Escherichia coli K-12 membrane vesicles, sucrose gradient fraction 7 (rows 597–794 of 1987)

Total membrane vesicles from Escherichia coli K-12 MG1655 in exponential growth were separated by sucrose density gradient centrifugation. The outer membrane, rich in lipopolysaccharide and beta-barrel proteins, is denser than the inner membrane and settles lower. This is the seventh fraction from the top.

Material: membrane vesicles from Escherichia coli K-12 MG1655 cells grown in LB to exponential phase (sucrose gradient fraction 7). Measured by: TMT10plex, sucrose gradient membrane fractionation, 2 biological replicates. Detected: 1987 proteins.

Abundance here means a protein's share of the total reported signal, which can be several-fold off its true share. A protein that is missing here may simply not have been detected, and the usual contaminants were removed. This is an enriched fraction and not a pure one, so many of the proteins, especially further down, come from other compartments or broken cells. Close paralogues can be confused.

tcyP (L-cystine transporter TcyP): 440 ppm; rpsU (Small ribosomal subunit protein bS21): 430 ppm; nlpA (Lipoprotein 28): 430 ppm; pgk (Phosphoglycerate kinase): 430 ppm; nuoL (NADH-quinone oxidoreductase subunit L): 430 ppm; topA (DNA topoisomerase 1): 430 ppm; metN (Methionine import ATP-binding protein MetN): 430 ppm; nusA (Transcription termination/antitermination protein NusA): 430 ppm; frdB (Fumarate reductase iron-sulfur subunit): 430 ppm; miaB (tRNA-2-methylthio-N(6)-dimethylallyladenosine synthase): 430 ppm; putP (Sodium/proline symporter): 430 ppm; fadI (3-ketoacyl-CoA thiolase FadI): 430 ppm; tdcC (Threonine/serine transporter TdcC): 430 ppm; rluC (Ribosomal large subunit pseudouridine synthase C): 430 ppm; glrK (Sensor histidine kinase GlrK): 430 ppm; kdpD (Sensor protein KdpD): 420 ppm; crr (PTS system glucose-specific EIIA component): 420 ppm; ychF (Ribosome-binding ATPase YchF): 420 ppm; ybeZ (PhoH-like protein): 420 ppm; selD (Selenide, water dikinase): 420 ppm; yheO (Uncharacterized protein YheO): 420 ppm; aspS (Aspartate--tRNA ligase): 420 ppm; rlmL (Ribosomal RNA large subunit methyltransferase K/L): 420 ppm; ccmH (Cytochrome c-type biogenesis protein CcmH): 410 ppm; ybaY (Uncharacterized lipoprotein YbaY): 410 ppm.
yjcE (Uncharacterized Na(+)/H(+) exchanger YjcE): 410 ppm; yegH (UPF0053 protein YegH): 410 ppm; artP (Arginine transport ATP-binding protein ArtP): 410 ppm; uacR (Putative uric acid sigma-54-dependent transcriptional regulator UacR): 410 ppm; focA (Formate channel FocA): 410 ppm; tyrS (Tyrosine--tRNA ligase): 410 ppm; ybhF (Probable multidrug ABC transporter ATP-binding protein YbhF): 410 ppm; zipA (Cell division protein ZipA): 410 ppm; trhO (tRNA uridine(34) hydroxylase): 410 ppm; pmbA (Metalloprotease PmbA): 410 ppm; rhlE (ATP-dependent RNA helicase RhlE): 410 ppm; pgsA (CDP-diacylglycerol--glycerol-3-phosphate 3-phosphatidyltransferase): 410 ppm; yhjJ (Protein YhjJ): 410 ppm; ftsA (Cell division protein FtsA): 410 ppm; rluB (Ribosomal large subunit pseudouridine synthase B): 400 ppm; sdhC (Succinate dehydrogenase cytochrome b556 subunit): 400 ppm; ydhJ (Uncharacterized protein YdhJ): 400 ppm; dcuA (C4-dicarboxylate transporter DcuA): 400 ppm; pncB (Nicotinate phosphoribosyltransferase): 400 ppm; dcuS (Sensor histidine kinase DcuS): 400 ppm; degQ (Periplasmic pH-dependent serine endoprotease DegQ): 400 ppm; hflD (High frequency lysogenization protein HflD): 400 ppm; fliL (Flagellar protein FliL): 400 ppm; dsbD (Thiol:disulfide interchange protein DsbD): 400 ppm; mdtK (Multidrug resistance protein MdtK): 400 ppm.
pdeN (Probable cyclic di-GMP phosphodiesterase PdeN): 390 ppm; kefC (Glutathione-regulated potassium-efflux system protein KefC): 390 ppm; dgcQ (Probable diguanylate cyclase DgcQ): 390 ppm; maeB (NADP-dependent malic enzyme): 390 ppm; fbaA (Fructose-bisphosphate aldolase class 2): 390 ppm; evgS (Sensor protein EvgS): 390 ppm; pflA (Pyruvate formate-lyase 1-activating enzyme): 390 ppm; nanA (N-acetylneuraminate lyase): 390 ppm; rep (ATP-dependent DNA helicase Rep): 390 ppm; ftsL (Cell division protein FtsL): 390 ppm; surA (Chaperone SurA): 390 ppm; dsbB (Disulfide bond formation protein B): 380 ppm; lpxL (Lipid A biosynthesis lauroyltransferase): 380 ppm; pheA (Bifunctional chorismate mutase/prephenate dehydratase): 380 ppm; sucD (Succinate--CoA ligase [ADP-forming] subunit alpha): 380 ppm; sanA (Protein SanA): 380 ppm; pyrF (Orotidine 5'-phosphate decarboxylase): 380 ppm; uspA (Universal stress protein A): 380 ppm; rseB (Sigma-E factor regulatory protein RseB): 380 ppm; bcsG (Cellulose biosynthesis protein BcsG): 370 ppm; degS (Serine endoprotease DegS): 370 ppm; helD (DNA helicase IV): 370 ppm; otsA (Trehalose-6-phosphate synthase): 370 ppm; thrP (Threonine/serine transporter ThrP): 370 ppm; dcuC (Anaerobic C4-dicarboxylate transporter DcuC): 370 ppm.
srlD (Sorbitol-6-phosphate 2-dehydrogenase): 370 ppm; yajI (Uncharacterized lipoprotein YajI): 370 ppm; avtA (Valine--pyruvate aminotransferase): 370 ppm; dnaG (DNA primase): 360 ppm; yejF (Uncharacterized ABC transporter ATP-binding protein YejF): 360 ppm; gsiA (Glutathione import ATP-binding protein GsiA): 360 ppm; tdcD (Propionate kinase): 360 ppm; exuR (Exu regulon transcriptional regulator): 360 ppm; amiD (N-acetylmuramoyl-L-alanine amidase AmiD): 360 ppm; preT (NAD-dependent dihydropyrimidine dehydrogenase subunit PreT): 360 ppm; glnP (Glutamine transport system permease protein GlnP): 360 ppm; btsS (Sensor histidine kinase BtsS): 360 ppm; kgtP (Alpha-ketoglutarate permease): 360 ppm; ispA (Farnesyl diphosphate synthase): 360 ppm; dedA (Protein DedA): 360 ppm; eptB (Kdo(2)-lipid A phosphoethanolamine 7''-transferase): 360 ppm; mcrB (Type IV methyl-directed restriction enzyme EcoKMcrB subunit): 360 ppm; proY (Proline-specific permease ProY): 360 ppm; murF (UDP-N-acetylmuramoyl-tripeptide--D-alanyl-D-alanine ligase): 360 ppm; nuoH (NADH-quinone oxidoreductase subunit H): 350 ppm; yfjD (UPF0053 inner membrane protein YfjD): 350 ppm; ycaO (Ribosomal protein S12 methylthiotransferase accessory factor YcaO): 350 ppm; yibQ (Uncharacterized protein YibQ): 350 ppm; preA (NAD-dependent dihydropyrimidine dehydrogenase subunit PreA): 350 ppm; secE (Protein translocase subunit SecE): 350 ppm.
yfhG (Uncharacterized protein YfhG): 350 ppm; pepB (Peptidase B): 350 ppm; tyrA (T-protein): 350 ppm; talB (Transaldolase B): 350 ppm; yfiF (Uncharacterized tRNA/rRNA methyltransferase YfiF): 350 ppm; seqA (Negative modulator of initiation of replication): 350 ppm; hprS (Sensor histidine kinase HprS): 350 ppm; sapF (Putrescine export system ATP-binding protein SapF): 350 ppm; uspF (Universal stress protein F): 340 ppm; hemN (Oxygen-independent coproporphyrinogen III oxidase): 340 ppm; uvrA (UvrABC system protein A): 340 ppm; yccS (Inner membrane protein YccS): 340 ppm; brnQ (Branched-chain amino acid permease BrnQ): 340 ppm; srlA (PTS system glucitol/sorbitol-specific EIIC component): 340 ppm; glf (UDP-galactopyranose mutase): 340 ppm; yiiQ (Uncharacterized protein YiiQ): 340 ppm; nhaB (Na(+)/H(+) antiporter NhaB): 340 ppm; pqiC (Intermembrane transport lipoprotein PqiC): 330 ppm; hldD (ADP-L-glycero-D-manno-heptose-6-epimerase): 330 ppm; ytfB (Cell division protein YtfB): 330 ppm; folC (Dihydrofolate synthase/folylpolyglutamate synthase): 330 ppm; tolR (Tol-Pal system protein TolR): 330 ppm; baeS (Signal transduction histidine-protein kinase BaeS): 330 ppm; yfeX (Dye-decolorizing peroxidase YfeX): 330 ppm; narZ (Respiratory nitrate reductase 2 alpha chain): 330 ppm.
fabB (3-oxoacyl-[acyl-carrier-protein] synthase 1): 330 ppm; hybA (Hydrogenase-2 operon protein HybA): 330 ppm; hybO (Hydrogenase-2 small chain): 330 ppm; ycjN (Putative ABC transporter periplasmic-binding protein YcjN): 330 ppm; trpS (Tryptophan--tRNA ligase): 330 ppm; pgi (Glucose-6-phosphate isomerase): 330 ppm; malE (Maltose/maltodextrin-binding periplasmic protein): 320 ppm; qseC (Sensor protein QseC): 320 ppm; slt (Soluble lytic murein transglycosylase): 320 ppm; lpxH (UDP-2,3-diacylglucosamine hydrolase): 320 ppm; tsr (Methyl-accepting chemotaxis protein I): 320 ppm; sapB (Putrescine export system permease protein SapB): 320 ppm; secG (Protein-export membrane protein SecG): 320 ppm; tcdA (tRNA threonylcarbamoyladenosine dehydratase): 320 ppm; yafT (Uncharacterized lipoprotein YafT): 320 ppm; gpmB (Probable phosphoglycerate mutase GpmB): 320 ppm; rpoN (RNA polymerase sigma-54 factor): 320 ppm; zntB (Zinc transport protein ZntB): 320 ppm; glgB (1,4-alpha-glucan branching enzyme GlgB): 320 ppm; ygjR (Uncharacterized oxidoreductase YgjR): 310 ppm; fdnH (Formate dehydrogenase, nitrate-inducible, iron-sulfur subunit): 310 ppm; nuoA (NADH-quinone oxidoreductase subunit A): 310 ppm; hsdS (Type I restriction enzyme EcoKI specificity subunit): 310 ppm; hemA (Glutamyl-tRNA reductase): 310 ppm; rnb (Exoribonuclease 2): 310 ppm.
atpE (ATP synthase subunit c): 310 ppm; ccmE (Cytochrome c-type biogenesis protein CcmE): 310 ppm; bamE (Outer membrane protein assembly factor BamE): 310 ppm; lpxK (Tetraacyldisaccharide 4'-kinase): 310 ppm; perM (Putative permease PerM): 310 ppm; rpmG (Large ribosomal subunit protein bL33): 310 ppm; rstB (Sensor protein RstB): 310 ppm; cysB (HTH-type transcriptional regulator CysB): 310 ppm; ftsW (Probable peptidoglycan glycosyltransferase FtsW): 310 ppm; ypdA (Sensor histidine kinase YpdA): 310 ppm; smpB (SsrA-binding protein): 310 ppm; lpxT (Lipid A 1-diphosphate synthase): 310 ppm; dgcI (Probable diguanylate cyclase DgcI): 300 ppm; potC (Spermidine/putrescine transport system permease protein PotC): 300 ppm; gatA (PTS system galactitol-specific EIIA component): 300 ppm; yjbB (Putative inorganic phosphate export protein YjbB): 300 ppm; yedI (Inner membrane protein YedI): 300 ppm; spoT (Bifunctional (p)ppGpp synthase/hydrolase SpoT): 300 ppm; pykA (Pyruvate kinase II): 300 ppm; rsxE (Ion-translocating oxidoreductase complex subunit E): 300 ppm; yidE (Putative transport protein YidE): 300 ppm; uvrY (Response regulator UvrY): 300 ppm; cbpA (Curved DNA-binding protein): 300 ppm; yciK (Uncharacterized oxidoreductase YciK): 300 ppm; flhA (Flagellar biosynthesis protein FlhA): 300 ppm.
fecB (Fe(3+) dicitrate-binding periplasmic protein FecB): 300 ppm; yigA (Uncharacterized protein YigA): 300 ppm; glnG (DNA-binding transcriptional regulator NtrC): 300 ppm; coaA (Pantothenate kinase): 300 ppm; fkpA (FKBP-type peptidyl-prolyl cis-trans isomerase FkpA): 300 ppm; malX (PTS system maltose-specific EIICB component): 300 ppm; glpB (Anaerobic glycerol-3-phosphate dehydrogenase subunit B): 290 ppm; ghxP (Guanine/hypoxanthine permease GhxP): 290 ppm; cusS (Sensor histidine kinase CusS): 290 ppm; mlaE (Intermembrane phospholipid transport system permease protein MlaE): 290 ppm; murJ (Lipid II flippase MurJ): 290 ppm; yfiB (Putative lipoprotein YfiB): 290 ppm; deoB (Phosphopentomutase): 290 ppm; ppx (Exopolyphosphatase): 290 ppm; ypfJ (Uncharacterized protein YpfJ): 290 ppm; glnA (Glutamine synthetase): 290 ppm; epd (D-erythrose-4-phosphate dehydrogenase): 290 ppm; hisP (Histidine/lysine/arginine/ornithine transport ATP-binding protein HisP): 290 ppm; tdcG (L-serine dehydratase TdcG): 290 ppm; yajR (Inner membrane transport protein YajR): 290 ppm; sucC (Succinate--CoA ligase [ADP-forming] subunit beta): 280 ppm; tdcA (HTH-type transcriptional regulator TdcA): 280 ppm; zapD (Cell division protein ZapD): 280 ppm.